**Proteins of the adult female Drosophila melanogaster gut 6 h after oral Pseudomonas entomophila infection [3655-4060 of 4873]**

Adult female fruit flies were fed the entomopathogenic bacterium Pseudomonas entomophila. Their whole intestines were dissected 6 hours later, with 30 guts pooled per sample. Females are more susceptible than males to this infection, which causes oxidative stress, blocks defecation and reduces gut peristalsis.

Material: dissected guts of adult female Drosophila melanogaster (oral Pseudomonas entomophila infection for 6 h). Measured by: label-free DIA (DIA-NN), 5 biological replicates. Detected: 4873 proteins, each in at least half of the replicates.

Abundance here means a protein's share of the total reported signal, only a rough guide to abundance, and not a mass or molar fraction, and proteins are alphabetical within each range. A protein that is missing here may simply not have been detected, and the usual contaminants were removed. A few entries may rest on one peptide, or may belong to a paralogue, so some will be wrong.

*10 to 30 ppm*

| symbol | protein | matched species |
| --- | --- | --- |
| 4E-T | Eukaryotic translation initiation factor 4E transporter | Drosophila melanogaster |
| Abi | Abelson interacting protein, isoform D | Drosophila melanogaster |
| ACAT | O-acyltransferase | Drosophila melanogaster |
| Acbp8 | LD35087p | Drosophila melanogaster |
| Acsx3 | Acyl-CoA synthetase X3 | Drosophila melanogaster |
| Acyp2 | Acylphosphatase-2 | Drosophila melanogaster |
| Adf1 | Transcription factor Adf-1 | Drosophila melanogaster |
| ais | Probable ATP-dependent RNA helicase DDX52 | Drosophila melanogaster |
| alpha-Est9 | Carboxylic ester hydrolase | Drosophila melanogaster |
| alr | Alanine racemase | Pseudomonas entomophila |
| anon-38C.22 | Uncharacterized protein, isoform A | Drosophila melanogaster |
| anon-AE003501.1 | Uncharacterized protein, isoform B | Drosophila melanogaster |
| anon-AE003828.1 | 5-hydroxyisourate hydrolase | Drosophila melanogaster |
| anon-EST:fe1H12 | LD31969p | Drosophila melanogaster |
| anon-EST:fe2A9 | Uncharacterized protein, isoform A | Drosophila melanogaster |
| anon-WO0118547.426 | LD38634p | Drosophila melanogaster |
| AQP | Aquaporin | Drosophila melanogaster |
| Art3 | Arginine methyltransferase 3, isoform A | Drosophila melanogaster |
| Art4 | Probable histone-arginine methyltransferase CARMER | Drosophila melanogaster |
| Art8 | Arginine methyltransferase 8 | Drosophila melanogaster |
| astD | N-succinylglutamate 5-semialdehyde dehydrogenase | Pseudomonas entomophila |
| Atg9 | Autophagy-related protein 9 | Drosophila melanogaster |
| atms | RNA polymerase II-associated factor 1 homolog | Drosophila melanogaster |
| Bap111 | Brahma associated protein 111kD | Drosophila melanogaster |
| BcDNA:RE30049 | RE30049p | Drosophila melanogaster |
| BcDNA:RE40923 | RE40923p | Drosophila melanogaster |
| BCL7-like | BCL7-like | Drosophila melanogaster |
| Bdbt | Protein Bride of doubletime | Drosophila melanogaster |
| BEAF-32 | Boundary element associated factor | Drosophila melanogaster |
| BG:DS07851.4 | DUF3472 domain-containing protein | Drosophila melanogaster |
| Brat1 | Integrator complex assembly factor Brat1 | Drosophila melanogaster |
| BuGZ | Bub3 interacting GLEBS and zinc finger domain protein, isoform F | Drosophila melanogaster |
| cact | NF-kappa-B inhibitor cactus | Drosophila melanogaster |
| CAH9 | Carbonic anhydrase | Drosophila melanogaster |
| CAHbeta | Carbonic anhydrase | Drosophila melanogaster |
| CaMKI | Calcium/calmodulin dependent protein kinase I | Drosophila melanogaster |
| Cerk | Ceramide kinase, isoform A | Drosophila melanogaster |
| CG-6428 | Asparaginase | Drosophila melanogaster |
| CG11673 | Uncharacterized protein | Drosophila melanogaster |
| CG12056 | Neuferricin homolog | Drosophila melanogaster |
| cg12129 | LD21545p | Drosophila melanogaster |
| CG12822-PA | Uncharacterized protein, isoform A | Drosophila melanogaster |
| CG12825-RA | IP04228p | Drosophila melanogaster |
| CG13372 | LD21943p | Drosophila melanogaster |
| CG13512 | GEO12575p1 | Drosophila melanogaster |
| CG14043 | KIF-binding protein | Drosophila melanogaster |
| CG15359 | GH27779p | Drosophila melanogaster |
| CG15612 | Uncharacterized protein, isoform B | Drosophila melanogaster |
| CG17014 | LD01461p | Drosophila melanogaster |
| CG17726 | Protein arginine methyltransferase NDUFAF7 homolog, mitochondrial | Drosophila melanogaster |
| Cg17746 | protein-serine/threonine phosphatase | Drosophila melanogaster |
| CG1789 | Probable U3 small nucleolar RNA-associated protein 11 | Drosophila melanogaster |
| CG18479 | protein-tyrosine-phosphatase | Drosophila melanogaster |
| CG18490 | Uncharacterized protein, isoform K | Drosophila melanogaster |
| CG30041;CG30043 | FXNA-like protease | Drosophila melanogaster |
| CG31177 | Aminopeptidase | Drosophila melanogaster |
| CG3149 | Man(5)GlcNAc(2)-PP-dolichol translocation protein RFT1 | Drosophila melanogaster |
| CG3224 | Zinc finger protein 593 homolog | Drosophila melanogaster |
| CG32750 | Vanin-like protein 3 | Drosophila melanogaster |
| CG3527 | Ribosomal RNA small subunit methyltransferase NEP1 | Drosophila melanogaster |
| CG40146 | RE48874p | Drosophila melanogaster |
| cg4266 | Insulator su(Hw) mRNA adaptor, isoform B | Drosophila melanogaster |
| CG4666 | Protein THEM6 | Drosophila melanogaster |
| CG4951 | Uncharacterized protein CG4951 | Drosophila melanogaster |
| CG5134 | Uncharacterized protein, isoform A | Drosophila melanogaster |
| CG5171-RC | Trehalose 6-phosphate phosphatase | Drosophila melanogaster |
| cg5800 | RNA helicase | Drosophila melanogaster |
| CG6448 | Uncharacterized protein, isoform K | Drosophila melanogaster |
| CG6712 | Probable ribosome production factor 1 | Drosophila melanogaster |
| CG7701 | Uncharacterized protein, isoform C | Drosophila melanogaster |
| CG8473 | Chitin-binding type-2 domain-containing protein | Drosophila melanogaster |
| CG8611 | Probable ATP-dependent RNA helicase CG8611 | Drosophila melanogaster |
| CG9705 | Cold shock domain-containing protein CG9705 | Drosophila melanogaster |
| CG9798 | Elongation of very long chain fatty acids protein | Drosophila melanogaster |
| Chd1 | Chromodomain-helicase-DNA-binding protein 1 | Drosophila melanogaster |
| chk | Chaski, isoform A | Drosophila melanogaster |
| Cht9 | Chitinase 9 | Drosophila melanogaster |
| ClC-c | Chloride channel protein | Drosophila melanogaster |
| Cln7 | Cln7, isoform A | Drosophila melanogaster |
| clt | Cricklet | Drosophila melanogaster |
| cm | Carmine, isoform A | Drosophila melanogaster |
| Cnep1r2 | Nuclear envelope phosphatase-regulatory subunit 1 homolog | Drosophila melanogaster |
| Cog6 | Conserved oligomeric Golgi complex subunit 6 | Drosophila melanogaster |
| Cont | Contactin | Drosophila melanogaster |
| Cpr49Ab | Cuticular protein 49Ab | Drosophila melanogaster |
| Cpsf160 | Cleavage and polyadenylation specificity factor subunit 1 | Drosophila melanogaster |
| Cpsf5 | Cleavage and polyadenylation specificity factor subunit 5 | Drosophila melanogaster |
| crn | Protein crooked neck | Drosophila melanogaster |
| CT15971 | Uncharacterized protein, isoform D | Drosophila melanogaster |
| ctrip | E3 ubiquitin-protein ligase | Drosophila melanogaster |
| cyp33 | Peptidyl-prolyl cis-trans isomerase E | Drosophila melanogaster |
| Cyp4ac3/Cyp4ac1 | Probable cytochrome P450 4ac3 | Drosophila melanogaster |
| Cyp4d14 | Probable cytochrome P450 4d14 | Drosophila melanogaster |
| Cyp4d2 | Cytochrome P450 4d2 | Drosophila melanogaster |
| Cyp9b1 | Cytochrome P450 9b1 | Drosophila melanogaster |
| CysRS-m | Cysteine--tRNA ligase | Drosophila melanogaster |
| Datp | Bis(5'-nucleosyl)-tetraphosphatase [asymmetrical] | Drosophila melanogaster |
| Dci | Dodecenoyl-CoA delta-isomerase | Drosophila melanogaster |
| DCP1 | Decapping protein 1, isoform A | Drosophila melanogaster |
| DIP2 | Disco-interacting protein 2 | Drosophila melanogaster |
| Dmel\CG10195 | RE56218p | Drosophila melanogaster |
| Dmel\CG10343 | GM16226p | Drosophila melanogaster |
| Dmel\CG10463 | tRNA-dihydrouridine(47) synthase | Drosophila melanogaster |
| Dmel\CG10505 | Uncharacterized protein | Drosophila melanogaster |
| Dmel\CG10898 | LD28119p | Drosophila melanogaster |
| Dmel\CG10903 | 18S rRNA (guanine-N(7))-methyltransferase | Drosophila melanogaster |
| Dmel\CG1105 | LD44267p | Drosophila melanogaster |
| Dmel\CG11149 | FI01434p | Drosophila melanogaster |
| Dmel\CG11825 | Uncharacterized protein, isoform C | Drosophila melanogaster |
| Dmel\CG11892 | GH09761p | Drosophila melanogaster |
| Dmel\CG11920 | FI08810p | Drosophila melanogaster |
| Dmel\CG1227 | non-specific serine/threonine protein kinase | Drosophila melanogaster |
| Dmel\CG12301 | LD31322p | Drosophila melanogaster |
| Dmel\CG12499 | Nucleolar pre-ribosomal-associated protein 1 | Drosophila melanogaster |
| Dmel\CG12576 | RE18169p | Drosophila melanogaster |
| Dmel\CG13077 | Ascorbate ferrireductase (transmembrane) | Drosophila melanogaster |
| Dmel\CG13185 | Midasin | Drosophila melanogaster |
| Dmel\CG14174 | DUF4477 domain-containing protein | Drosophila melanogaster |
| Dmel\CG14275 | Protein quiver | Drosophila melanogaster |
| Dmel\CG14450 | RE67859p | Drosophila melanogaster |
| Dmel\CG14903 | Aminoacyl-tRNA hydrolase | Drosophila melanogaster |
| Dmel\CG15019 | GEO12024p1 | Drosophila melanogaster |
| Dmel\CG1575 | LD45266p | Drosophila melanogaster |
| Dmel\CG15818 | LP02603p | Drosophila melanogaster |
| Dmel\CG15877 | IP09724p | Drosophila melanogaster |
| Dmel\CG15908 | Synaptic plasticity regulator PANTS | Drosophila melanogaster |
| Dmel\CG1628 | Uncharacterized protein, isoform B | Drosophila melanogaster |
| Dmel\CG1671 | LD47550p | Drosophila melanogaster |
| Dmel\CG16762 | LP12691p | Drosophila melanogaster |
| Dmel\CG16898 | FI06026p | Drosophila melanogaster |
| Dmel\CG16953 | GH12359p | Drosophila melanogaster |
| Dmel\CG16989 | HEAT repeat-containing protein 6 | Drosophila melanogaster |
| Dmel\CG17493 | Uncharacterized protein, isoform B | Drosophila melanogaster |
| Dmel\CG18746 | FI07222p | Drosophila melanogaster |
| Dmel\CG1888 | RE61424p | Drosophila melanogaster |
| Dmel\CG2003 | Putative inorganic phosphate cotransporter | Drosophila melanogaster |
| Dmel\CG2124 | CG2124 | Drosophila melanogaster |
| Dmel\CG2608 | LD19544p | Drosophila melanogaster |
| Dmel\CG2924 | LD28546p | Drosophila melanogaster |
| Dmel\CG30094 | RE31204p | Drosophila melanogaster |
| Dmel\CG30373 | GEO08456p1 | Drosophila melanogaster |
| Dmel\CG3071 | U3 small nucleolar RNA-associated protein 15 homolog | Drosophila melanogaster |
| Dmel\CG31676 | Protein quiver | Drosophila melanogaster |
| Dmel\CG32054 | Major facilitator superfamily (MFS) profile domain-containing protein | Drosophila melanogaster |
| Dmel\CG32278 | GH26392p | Drosophila melanogaster |
| Dmel\CG32708 | Activator of basal transcription 1 | Drosophila melanogaster |
| Dmel\CG33217 | RE15216p | Drosophila melanogaster |
| Dmel\CG33965 | RT07682p | Drosophila melanogaster |
| Dmel\CG3704 | GPN-loop GTPase | Drosophila melanogaster |
| Dmel\CG3746 | GEO07911p1 | Drosophila melanogaster |
| Dmel\CG3808 | tRNA (uracil(54)-C(5))-methyltransferase | Drosophila melanogaster |
| Dmel\CG3862 | RCC1-like domain-containing protein | Drosophila melanogaster |
| Dmel\CG42307 | GH15104p1 | Drosophila melanogaster |
| Dmel\CG42353 | GH03748p1 | Drosophila melanogaster |
| Dmel\CG4332 | Lipid scramblase CLPTM1L | Drosophila melanogaster |
| Dmel\CG4338 | 18S rRNA aminocarboxypropyltransferase | Drosophila melanogaster |
| Dmel\CG4611 | RE45108p | Drosophila melanogaster |
| Dmel\CG4957 | Transcriptional regulatory protein | Drosophila melanogaster |
| Dmel\CG5089 | GH06435p | Drosophila melanogaster |
| Dmel\CG5276 | CG5276 protein | Drosophila melanogaster |
| Dmel\CG5377 | FI07666p | Drosophila melanogaster |
| Dmel\CG5541 | RE23381p | Drosophila melanogaster |
| Dmel\CG5613 | Mannosyl-glycoprotein endo-beta-N-acetylglucosaminidase | Drosophila melanogaster |
| Dmel\CG5886 | GH01188p | Drosophila melanogaster |
| Dmel\CG5989 | GH26459p | Drosophila melanogaster |
| Dmel\CG6125 | Uncharacterized protein, isoform A | Drosophila melanogaster |
| Dmel\CG6191 | Uncharacterized protein, isoform C | Drosophila melanogaster |
| Dmel\CG6295 | RE23868p | Drosophila melanogaster |
| Dmel\CG6310 | AT03632p | Drosophila melanogaster |
| Dmel\CG6337 | RE20049p | Drosophila melanogaster |
| Dmel\CG6972 | Uncharacterized protein, isoform B | Drosophila melanogaster |
| Dmel\CG7182 | LD21269p | Drosophila melanogaster |
| Dmel\CG7255 | Uncharacterized protein, isoform F | Drosophila melanogaster |
| Dmel\CG7275 | DDB1- and CUL4-associated factor 13 | Drosophila melanogaster |
| Dmel\CG7289 | LD12115p | Drosophila melanogaster |
| Dmel\CG7881 | Putative inorganic phosphate cotransporter | Drosophila melanogaster |
| Dmel\CG7992 | LP07257p | Drosophila melanogaster |
| Dmel\CG8441 | LD38910p | Drosophila melanogaster |
| Dmel\CG9314 | CG9314 protein | Drosophila melanogaster |
| Dmel\CG9344 | U6 snRNA-associated Sm-like protein LSm6 | Drosophila melanogaster |
| Dmel\CG9581 | GH19483p | Drosophila melanogaster |
| Dmel\CG9667 | RE31520p | Drosophila melanogaster |
| Dmel\CG9993 | Uncharacterized protein | Drosophila melanogaster |
| Dm_2L:23546 | Uncharacterized protein, isoform E | Drosophila melanogaster |
| dome | Cytokine receptor | Drosophila melanogaster |
| dpa | DNA replication licensing factor MCM4 | Drosophila melanogaster |
| Dpit47 | DNA polymerase interacting tetratricopeptide repeat-containing, protein of 47 kDa | Drosophila melanogaster |
| dpy | Dumpy, isoform Q | Drosophila melanogaster |
| drpr | Protein draper | Drosophila melanogaster |
| dsd | Distracted, isoform B | Drosophila melanogaster |
| dxs | 1-deoxy-D-xylulose-5-phosphate synthase | Pseudomonas entomophila |
| EG:171D11.2 | LD18126p | Drosophila melanogaster |
| Elp3 | Elongator complex protein 3 | Drosophila melanogaster |
| EMC5 | Membrane magnesium transporter | Drosophila melanogaster |
| emei | Emei | Drosophila melanogaster |
| EndoG | Endonuclease | Drosophila melanogaster |
| exd | Homeobox protein extradenticle | Drosophila melanogaster |
| fab1 | Putative 1-phosphatidylinositol 3-phosphate 5-kinase | Drosophila melanogaster |
| Fas1 | Fasciclin-1 | Drosophila melanogaster |
| Fbl6 | F-box and leucine-rich repeat protein 6, isoform A | Drosophila melanogaster |
| Fcp1 | RNA polymerase II subunit A C-terminal domain phosphatase | Drosophila melanogaster |
| FIG4 | FIG4 phosphoinositide 5-phosphatase | Drosophila melanogaster |
| fl(2)d | Pre-mRNA-splicing regulator female-lethal(2)D | Drosophila melanogaster |
| Fmo-1 | Flavin-containing monooxygenase | Drosophila melanogaster |
| fon | Fondue, isoform B | Drosophila melanogaster |
| Fpgs | Folylpolyglutamate synthase | Drosophila melanogaster |
| Gdap2 | Protein GDAP2 homolog | Drosophila melanogaster |
| gfzf | GST-containing FLYWCH zinc-finger protein | Drosophila melanogaster |
| Gnf1 | Replication factor C subunit 1 | Drosophila melanogaster |
| Gp150 | Gp150, isoform D | Drosophila melanogaster |
| Gpkow | FI23980p1 | Drosophila melanogaster |
| gry | Trafficking protein particle complex subunit 11 | Drosophila melanogaster |
| GstE11 | Glutathione S transferase E11, isoform A | Drosophila melanogaster |
| GstO1 | Glutathione S transferase O1 | Drosophila melanogaster |
| GstT2 | Glutathione S transferase T2 | Drosophila melanogaster |
| gw | Protein Gawky | Drosophila melanogaster |
| Hacd2 | Very-long-chain (3R)-3-hydroxyacyl-CoA dehydratase | Drosophila melanogaster |
| hemC | Porphobilinogen deaminase | Pseudomonas entomophila |
| hisI | Phosphoribosyl-AMP cyclohydrolase | Pseudomonas entomophila |
| HP1c | Heterochromatin protein 1c | Drosophila melanogaster |
| hpo | Serine/threonine-protein kinase hippo | Drosophila melanogaster |
| Hpr1 | Hpr1 | Drosophila melanogaster |
| hrg | Polynucleotide adenylyltransferase | Drosophila melanogaster |
| hrm | Hermes, isoform A | Drosophila melanogaster |
| Hsp23 | Heat shock protein 23 | Drosophila melanogaster |
| Hsp70Ab/Hsp70Aa | Major heat shock 70 kDa protein Ab | Drosophila melanogaster |
| Idgf1 | Chitinase-like protein Idgf1 | Drosophila melanogaster |
| IleRS-m | Isoleucine--tRNA ligase | Drosophila melanogaster |
| infA | Translation initiation factor IF-1 | Pseudomonas entomophila |
| IntS11 | Integrator complex subunit 11 | Drosophila melanogaster |
| janA | Sex-regulated protein janus-A | Drosophila melanogaster |
| Jra | Transcription factor Jra | Drosophila melanogaster |
| kay | Transcription factor kayak, isoforms A/B/F | Drosophila melanogaster |
| Kaz | E3 ubiquitin-protein transferase MAEA | Drosophila melanogaster |
| kdsA | 2-dehydro-3-deoxyphosphooctonate aldolase | Pseudomonas entomophila |
| kdsB | 3-deoxy-manno-octulosonate cytidylyltransferase | Pseudomonas entomophila |
| kek5 | Kekkon 5, isoform A | Drosophila melanogaster |
| Klp98A | Kinesin-like protein Klp98A | Drosophila melanogaster |
| l(2)09851 | Lethal (2) 09851, isoform A | Drosophila melanogaster |
| l(2)k01209 | Uridine kinase | Drosophila melanogaster |
| l(3)neo7 | U6 snRNA-associated Sm-like protein LSm8 | Drosophila melanogaster |
| Liprin-beta | AT31531p | Drosophila melanogaster |
| lolal | Longitudinals lacking protein-like | Drosophila melanogaster |
| lolB | Outer-membrane lipoprotein LolB | Pseudomonas entomophila |
| LSm1 | U6 snRNA-associated Sm-like protein LSm1 | Drosophila melanogaster |
| Lst8 | Protein LST8 homolog | Drosophila melanogaster |
| M7BP | Myosin-7a binding protein, isoform M | Drosophila melanogaster |
| Madm | Nuclear receptor-binding protein homolog | Drosophila melanogaster |
| Mal-A5 | Alpha-glucosidase | Drosophila melanogaster |
| Mat89Ba | Nucleolar protein 6 | Drosophila melanogaster |
| MBD-like | Methyl-CpG binding domain protein-like, isoform C | Drosophila melanogaster |
| Mcm2 | DNA replication licensing factor Mcm2 | Drosophila melanogaster |
| Mcm3 | DNA replication licensing factor Mcm3 | Drosophila melanogaster |
| MCU | Calcium uniporter protein, mitochondrial | Drosophila melanogaster |
| Mekk1 | Mekk1, isoform B | Drosophila melanogaster |
| MEP-1 | MEP-1, isoform A | Drosophila melanogaster |
| MetRS-m | Methionine--tRNA ligase, mitochondrial | Drosophila melanogaster |
| miple2 | Midkine and pleiotrophin 2, isoform D | Drosophila melanogaster |
| Mlf | Myeloid leukemia factor | Drosophila melanogaster |
| moaC | Cyclic pyranopterin monophosphate synthase | Pseudomonas entomophila |
| Mob4 | MOB kinase activator-like 4 | Drosophila melanogaster |
| mod(mdg4) | Modifier of mdg4 | Drosophila melanogaster |
| MP1 | Melanization protease 1 | Drosophila melanogaster |
| Mpv17 | Mitochondrial inner membrane protein Mpv17 | Drosophila melanogaster |
| mraY | Phospho-N-acetylmuramoyl-pentapeptide-transferase | Pseudomonas entomophila |
| mRF1 | LD18447p | Drosophila melanogaster |
| mRpL50 | 39S ribosomal protein L50, mitochondrial | Drosophila melanogaster |
| mt:ND4 | NADH-ubiquinone oxidoreductase chain 4 | Drosophila melanogaster |
| Mtp | Microsomal triacylglycerol transfer protein | Drosophila melanogaster |
| MTPAP | Poly(A) RNA polymerase, mitochondrial | Drosophila melanogaster |
| Muc68D | GH09355p | Drosophila melanogaster |
| Myd88 | LD20892p | Drosophila melanogaster |
| Mys45A | Protein SDA1 homolog | Drosophila melanogaster |
| Naa60 | N-alpha-acetyltransferase 60 | Drosophila melanogaster |
| ND-MNLL | NADH dehydrogenase [ubiquinone] 1 beta subcomplex subunit 1 | Drosophila melanogaster |
| Nedd8 | Ubiquitin-like protein NEDD8 | Drosophila melanogaster |
| nemy | No extended memory, isoform A | Drosophila melanogaster |
| Nep1 | Neprilysin-1 | Drosophila melanogaster |
| Nepl11 | GH23891p | Drosophila melanogaster |
| nero | Deoxyhypusine hydroxylase | Drosophila melanogaster |
| Nha2 | Na[+]/H[+] hydrogen antiporter 2, isoform B | Drosophila melanogaster |
| Nipped-B | Nipped-B protein | Drosophila melanogaster |
| Nle | Protein Notchless | Drosophila melanogaster |
| norpA | 1-phosphatidylinositol 4,5-bisphosphate phosphodiesterase | Drosophila melanogaster |
| Not3 | CCR4-NOT transcription complex subunit 3, isoform A | Drosophila melanogaster |
| Nprl2 | GATOR complex protein NPRL2 | Drosophila melanogaster |
| Ns4 | Guanine nucleotide-binding protein-like 1 | Drosophila melanogaster |
| Nup133 | Nuclear pore complex protein Nup133 | Drosophila melanogaster |
| Nup37 | Nucleoporin Nup37 | Drosophila melanogaster |
| Oadh | Probable 2-oxoadipate dehydrogenase complex component E1 homolog | Drosophila melanogaster |
| Oatp58Dc | Solute carrier organic anion transporter family member | Drosophila melanogaster |
| Obp83cd | Odorant-binding protein 83cd | Drosophila melanogaster |
| Odj | LD33778p | Drosophila melanogaster |
| p38a | Mitogen-activated protein kinase p38a | Drosophila melanogaster |
| Pde1c | Dual specificity calcium/calmodulin-dependent 3',5'-cyclic nucleotide phosphodiesterase 1 | Drosophila melanogaster |
| Pdk1 | 3-phosphoinositide-dependent protein kinase 1 | Drosophila melanogaster |
| PDZ-GEF | Dizzy isoform AII | Drosophila melanogaster |
| pea/Dhx15 | ATP-dependent RNA helicase DHX8 | Drosophila melanogaster |
| Pef | GH27120p | Drosophila melanogaster |
| pelo | Protein pelota | Drosophila melanogaster |
| Pex12 | Peroxisome assembly protein 12 | Drosophila melanogaster |
| Pgant4 | N-acetylgalactosaminyltransferase 4 | Drosophila melanogaster |
| Pgant7 | N-acetylgalactosaminyltransferase 7 | Drosophila melanogaster |
| Phf5a | PHD finger-like domain-containing protein 5A | Drosophila melanogaster |
| PhLP3 | Phosducin-like protein 3 | Drosophila melanogaster |
| Pi3K59F | Phosphatidylinositol 3-kinase catalytic subunit type 3 | Drosophila melanogaster |
| Pld | Phospholipase | Drosophila melanogaster |
| Plekhm1 | Pleckstrin homology and RUN domain containing M1 | Drosophila melanogaster |
| Pngl | Peptide-N(4)-(N-acetyl-beta-glucosaminyl)asparagine amidase | Drosophila melanogaster |
| Pnn | Pinin, isoform B | Drosophila melanogaster |
| Polr2D | DNA-directed RNA polymerase II subunit Rpb4 | Drosophila melanogaster |
| Polr2G | DNA-directed RNA polymerase II subunit RPB7 | Drosophila melanogaster |
| Ppt1 | Palmitoyl-protein thioesterase 1 | Drosophila melanogaster |
| PSEEN1090 | Nucleotide-binding protein PSEEN1090 | Pseudomonas entomophila |
| Pus10 | Putative tRNA pseudouridine synthase Pus10 | Drosophila melanogaster |
| qkr58E-1 | GH05812p | Drosophila melanogaster |
| queF | NADPH-dependent 7-cyano-7-deazaguanine reductase | Pseudomonas entomophila |
| r2d2 | LD06392p | Drosophila melanogaster |
| Rab21 | Ras-related protein Rab-21 | Drosophila melanogaster |
| rapA | RNA polymerase-associated protein RapA | Pseudomonas entomophila |
| Rb97D | Ribonucleoprotein RB97D | Drosophila melanogaster |
| Rcd-1 | CCR4-NOT transcription complex subunit 9 | Drosophila melanogaster |
| Rexo5 | LD29573p | Drosophila melanogaster |
| Rim2 | Mitochondrial carrier protein Rim2 | Drosophila melanogaster |
| Rip11 | Rab11 interacting protein, isoform A | Drosophila melanogaster |
| rlmL | Ribosomal RNA large subunit methyltransferase K/L | Pseudomonas entomophila |
| RnrS | Ribonucleoside-diphosphate reductase subunit M2 | Drosophila melanogaster |
| robl | Dynein light chain roadblock | Drosophila melanogaster |
| RpL34b | 60S ribosomal protein L34 | Drosophila melanogaster |
| rpmE | Large ribosomal subunit protein bL31 | Pseudomonas entomophila |
| Rrp1 | Recombination repair protein 1 | Drosophila melanogaster |
| Rrp45 | Exosome complex component RRP45 | Drosophila melanogaster |
| Rrp6 | Exosome complex component 10 homolog | Drosophila melanogaster |
| Rsf1 | RNA-binding protein Rsf1 | Drosophila melanogaster |
| RyR | Ryanodine receptor | Drosophila melanogaster |
| S-Lap5 | Cytosol aminopeptidase | Drosophila melanogaster |
| sbr | Nuclear RNA export factor 1 | Drosophila melanogaster |
| SCAR | Wiskott-Aldrich syndrome protein family member | Drosophila melanogaster |
| scramb2 | Phospholipid scramblase | Drosophila melanogaster |
| Sec10 | Exocyst complex component 5 | Drosophila melanogaster |
| Sec6 | Exocyst complex component 3 | Drosophila melanogaster |
| SelR | Methionine-R-sulfoxide reductase B1 | Drosophila melanogaster |
| Shawn | Solute carrier family 25 protein Shawn | Drosophila melanogaster |
| Sin3A | Sin3A, isoform G | Drosophila melanogaster |
| Ski6 | FI07225p | Drosophila melanogaster |
| Smr | Smrter, isoform G | Drosophila melanogaster |
| sn | Protein singed | Drosophila melanogaster |
| Snap29 | LD03592p | Drosophila melanogaster |
| Sodh-2 | Sorbitol dehydrogenase | Drosophila melanogaster |
| spdi | FI18193p1 | Drosophila melanogaster |
| Spf30 | Survival of motor neuron-related-splicing factor 30 | Drosophila melanogaster |
| Src64B | Tyrosine-protein kinase Src64B | Drosophila melanogaster |
| ste14 | Protein-S-isoprenylcysteine O-methyltransferase | Drosophila melanogaster |
| Strip | AT25231p | Drosophila melanogaster |
| su(Hw) | Zinc finger protein su(Hw) | Drosophila melanogaster |
| svr | Carboxypeptidase D | Drosophila melanogaster |
| sxc | Protein O-GlcNAc transferase | Drosophila melanogaster |
| Syx8 | Syntaxin 8 | Drosophila melanogaster |
| tacc | Transforming acidic coiled-coil protein, isoform K | Drosophila melanogaster |
| Taf4 | Transcription initiation factor TFIID subunit 4 | Drosophila melanogaster |
| tai | Taiman, isoform G | Drosophila melanogaster |
| Tap42 | LD07294p | Drosophila melanogaster |
| Targ2 | GH17661p | Drosophila melanogaster |
| Tdrd3 | Tudor domain-containing protein 3 | Drosophila melanogaster |
| TfIIFbeta | General transcription factor IIF subunit 2 | Drosophila melanogaster |
| Thg | Probable tRNA(His) guanylyltransferase | Drosophila melanogaster |
| thiC | Phosphomethylpyrimidine synthase | Pseudomonas entomophila |
| thoc5 | THO complex subunit 5 | Drosophila melanogaster |
| Timp | Tissue inhibitor of metalloproteinase | Drosophila melanogaster |
| TMPK | Thymidylate kinase | Drosophila melanogaster |
| Top3beta | DNA topoisomerase 3-beta | Drosophila melanogaster |
| Tret1 | Trehalose transporter 1 | Drosophila melanogaster |
| Trl | Transcription activator GAGA | Drosophila melanogaster |
| Trm1 | tRNA (guanine(26)-N(2))-dimethyltransferase | Drosophila melanogaster |
| Trxr2 | Thioredoxin reductase 2, mitochondrial | Drosophila melanogaster |
| Tsp42Ei | Tetraspanin | Drosophila melanogaster |
| Tsp96F | Tetraspanin | Drosophila melanogaster |
| Ttc19 | Tetratricopeptide repeat protein 19 homolog, mitochondrial | Drosophila melanogaster |
| Ttd14 | TRPL translocation defect protein 14 | Drosophila melanogaster |
| TTLL12 | LD38689p | Drosophila melanogaster |
| twin | Poly(A)-specific ribonuclease | Drosophila melanogaster |
| ubiG | Ubiquinone biosynthesis O-methyltransferase | Pseudomonas entomophila |
| Ubr3 | E3 ubiquitin-protein ligase Ubr3 | Drosophila melanogaster |
| Ufd4 | E3 ubiquitin-protein ligase Ufd4 | Drosophila melanogaster |
| Ugt301D1 | UDP-glucuronosyltransferase | Drosophila melanogaster |
| Ugt35E1 | UDP-glucuronosyltransferase | Drosophila melanogaster |
| Ugt36A1 | IP04436p | Drosophila melanogaster |
| Upf3 | FI21285p1 | Drosophila melanogaster |
| usp | Protein ultraspiracle | Drosophila melanogaster |
| Usp1 | BcDNA.LD22910 | Drosophila melanogaster |
| Usp16-45 | Ubiquitin carboxyl-terminal hydrolase 16/45 | Drosophila melanogaster |
| Usp30 | Ubiquitin carboxyl-terminal hydrolase 30 homolog | Drosophila melanogaster |
| Usp8 | Ubiquitin carboxyl-terminal hydrolase | Drosophila melanogaster |
| ValRS-m | Valine--tRNA ligase | Drosophila melanogaster |
| Vps8 | Vacuolar protein sorting-associated protein 8 homolog | Drosophila melanogaster |
| Vta1 | Vacuolar protein sorting-associated protein VTA1 homolog | Drosophila melanogaster |
| wds | Protein will die slowly | Drosophila melanogaster |
| Wwox | WW domain-containing oxidoreductase | Drosophila melanogaster |
| xit | Probable dolichyl pyrophosphate Glc1Man9GlcNAc2 alpha-1,3-glucosyltransferase | Drosophila melanogaster |
| xpt | Xanthine phosphoribosyltransferase | Pseudomonas entomophila |
| yellow-c | Protein yellow | Drosophila melanogaster |
| Yod1 | Ubiquitin thioesterase Otu1 | Drosophila melanogaster |
| yrt | Moesin/ezrin/radixin homolog 1 | Drosophila melanogaster |
| Zdhhc8 | Palmitoyltransferase ZDHHC8 | Drosophila melanogaster |
| Zmynd10 | Zinc finger MYND domain-containing protein 10 homolog | Drosophila melanogaster |
| ZnT41F | LD05335p | Drosophila melanogaster |